AK2 – Aspartokinase 2, chloroplastic, Arabidopsis thaliana

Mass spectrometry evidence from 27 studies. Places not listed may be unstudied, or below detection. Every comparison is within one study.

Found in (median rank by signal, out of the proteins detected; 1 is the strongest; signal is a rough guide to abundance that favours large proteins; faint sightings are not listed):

- embryo — #1300 of 1900 (1 study)
- cultured cells — #1600 of 2800 (1 study)
- rosette — #1900 of 3800 (3 studies, 1200 to 2000)
- cell suspension culture — #2100 of 4800 (1 study)
- shoot — #2600 of 5200 (4 studies, 1900 to 3100)
- seedling — #3000 of 5700 (6 studies, 1900 to 3800)
- whole plant — #2700 of 4600 (4 studies, 1600 to 6400)
- leaf — #2500 of 3700 (3 studies, 1900 to 2500)
- root — #3400 of 4800 (1 study)

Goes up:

- clpc1 mutant vs wild type [seedlings of Arabidopsis thaliana Col-0]: 3.1x (n=3)
- gun1-101 clpc1 double mutant (20 days) vs wild type (11 days) [seedlings of Arabidopsis thaliana Col-0]: 4.8x (n=3)

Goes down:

- pNHP1 line vs wild type [leaves of 28-day-old Arabidopsis thaliana plants]: 2x (n=3)
- pNHP2 line vs wild type [leaves of 28-day-old Arabidopsis thaliana plants]: 1.7x (n=3)
- gnat7 knockout vs wild type [rosette leaves of 7-week-old Arabidopsis thaliana Col-0 plants grown in short days]: 1.6x (n=4)
- bpg2 mutant with heterozygous uS10c deletion vs wild type [3-day-old Arabidopsis thaliana seedlings]: 2.3x (n=3)
- cycloheximide (24 h) vs no cycloheximide (24 h), wild type [15-day-old Arabidopsis thaliana Col-0 seedlings grown on MS agar with 1% sucrose]: 2.2x (n=5)
- var1-1 mutant vs wild type, under cold stress at 12 °C [whole Arabidopsis thaliana plants]: 2.6x (n=3)
- carbon starvation vs control with carbon [Arabidopsis thaliana Col-0 plants]: 6.6x (n=4)
- nitrogen starvation vs control with nitrogen [Arabidopsis thaliana Col-0 plants]: 4.2x (n=4)
- carbon starvation vs control with carbon, in atg5 knockout [Arabidopsis thaliana plants]: 15x (n=4)
- nitrogen starvation vs control with nitrogen, in atg5 knockout [Arabidopsis thaliana plants]: 5.4x (n=4); this study has 4 more such comparisons